Title: N-Methyltryptamine

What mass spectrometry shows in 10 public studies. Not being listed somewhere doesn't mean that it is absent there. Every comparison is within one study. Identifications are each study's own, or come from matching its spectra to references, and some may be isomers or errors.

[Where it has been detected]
- urine (Homo sapiens): 2 studies
- feces (Homo sapiens): 1 study
- blood serum (Homo sapiens): 1 study
- hypothalamus (Mus musculus): 1 study
- nucleus accumbens (Mus musculus): 1 study
- blood plasma (Mus musculus): 1 study
- quadriceps muscle (Mus musculus): 1 study
- liver (Mus musculus): 1 study
- urine (Mus musculus with Anaerostipes sp.): 1 study
- urine (Mus musculus with Citrobacter portucalensis): 1 study
- tumor-associated myeloid cells (Mus musculus): 1 study
- flag leaf (Oryza sativa): 1 study